Title: PRKAR1A – Protein kinase cAMP-dependent type I regulatory subunit alpha in Canis lupus

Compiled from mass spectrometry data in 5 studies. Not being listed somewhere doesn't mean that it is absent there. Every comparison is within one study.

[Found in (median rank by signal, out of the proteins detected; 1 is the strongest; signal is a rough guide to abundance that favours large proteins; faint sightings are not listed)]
  endothelial colony-forming cells [#840 of 7200 (1 study)]
  mammary tumor [#720 of 2000 (1 study)]
  MDCK cells (Canis lupus familiaris with Influenza A virus) [#710 of 1300 (1 study)]
  SI-6 cells (Canis lupus familiaris with Influenza A virus) [#780 of 1300 (1 study)]

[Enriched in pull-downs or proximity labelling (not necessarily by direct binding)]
  Pals1-APEX2-EGFP with H2O2 (0 min) vs no-peroxide control, in streptavidin pull-downs of APEX2 proximity-labelled proteins from MDCK-II cells: quantified only in Pals1 0 min (n=3)

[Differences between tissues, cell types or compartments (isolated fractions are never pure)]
  SEC fraction 3 (EV-enriched) vs intact CSF, in pooled cerebrospinal fluid from dogs: 26x higher (n=3)
  SEC fraction 3 vs SEC fraction 5, in pooled cerebrospinal fluid from dogs: 14x higher (n=3)